# MUR1 – GDP-mannose 4,6 dehydratase 2, Arabidopsis thaliana

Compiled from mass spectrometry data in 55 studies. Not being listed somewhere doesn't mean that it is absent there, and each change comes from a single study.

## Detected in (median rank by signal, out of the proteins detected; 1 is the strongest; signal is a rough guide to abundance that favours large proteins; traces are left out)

  cell suspension culture | rank 450 of 4800 (1 study)
  mature pollen | rank 730 of 3700 (1 study)
  root | rank 1100 of 5700 (6 studies, 560 to 1500)
  leaf epidermis | rank 980 of 3700 (1 study)
  seedling | rank 1000 of 4000 (17 studies, middle half 760 to 1400)
  leaf epidermis (Arabidopsis thaliana with Fusarium graminearum) | rank 1100 of 3600 (1 study)
  cultured cells | rank 1200 of 3500 (3 studies, 540 to 1300)
  whole plant | rank 1400 of 4600 (5 studies, 710 to 2100)
  shoot | rank 1600 of 4400 (5 studies, 1300 to 3300)
  leaf | rank 1400 of 3100 (8 studies, middle half 1200 to 1500)
  seedling (Arabidopsis thaliana with Actinacidiphila cocklensis) | rank 1400 of 2400 (1 study)
  seedling (Arabidopsis thaliana with Actinacidiphila bryophytorum) | rank 1500 of 2400 (1 study)
  rosette | rank 1800 of 3100 (4 studies, 860 to 3400)
  seed | rank 3200 of 7800 (1 study)

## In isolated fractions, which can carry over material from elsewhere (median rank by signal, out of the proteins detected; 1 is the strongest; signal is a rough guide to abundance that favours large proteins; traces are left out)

  hypocotyl, cytosol | rank 97 of 2900 (1 study)
  cell suspension culture, soluble fraction | rank 560 of 6000 (1 study)
  cotyledon, soluble fraction | rank 380 of 1800 (1 study)

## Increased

  G. diazotrophicus PAL5 volatiles (21 days) vs no volatiles — roots of Arabidopsis thaliana seedlings — 2.6× (n=3)
  72 h vs 48 h after imbibition — seeds of Arabidopsis thaliana Col-0 — 1.5× (n=3)
  gun1-101 clpc1 double mutant (20 days) vs wild type (11 days) — seedlings of Arabidopsis thaliana Col-0 — quantified only in gun1 clpc1 double (n=3)
  lincomycin vs untreated, in Col-0 — 6-day-old Arabidopsis thaliana Col-0 seedlings — 2× (n=3)
  nitrogen starvation vs control with nitrogen — Arabidopsis thaliana Col-0 plants — 1.6× (n=4)
  nitrogen starvation vs control with nitrogen, in atg5 knockout — Arabidopsis thaliana plants — 1.6× (n=4)
  nitrogen starvation vs control with nitrogen, in atg7 knockout — Arabidopsis thaliana plants — 1.6× (n=4)
  nitrogen starvation vs control with nitrogen, in atg8 nine-gene mutant — Arabidopsis thaliana plants — 1.5× (n=4)

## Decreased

  Cvi-0 vs Col-0, imbibed seeds, monosomal fraction — seeds of Arabidopsis thaliana accession Cvi-0 vs seeds of Arabidopsis thaliana accession Col-0 — 2.6× (n=3)
  24 h white light vs 0 h (etiolated) — whole seedlings of Arabidopsis thaliana Col-0 grown 3 days in the dark — 1.5× (n=3)

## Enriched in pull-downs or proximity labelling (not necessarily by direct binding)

  FLAG-tagged wild-type HSP70-1 pull-down vs untagged control — anti-FLAG pull-downs from roots of Arabidopsis thaliana fei1fei2 seedlings — 2.1× (n=6)

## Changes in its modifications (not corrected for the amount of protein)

  K345 ubiquitination (K-ε-GG) (P93031): dexamethasone (10 µM, 6 h, VND7 induction) vs mock, in VND7-VP16-GR line — 10-day-old Arabidopsis thaliana seedlings — quantified only in VND7 mock (n=4)
  K356 ubiquitination (K-ε-GG) (P93031): dexamethasone (10 µM, 6 h, VND7 induction) vs mock, in VND7-VP16-GR line — 10-day-old Arabidopsis thaliana seedlings — 1.9× lower (n=4)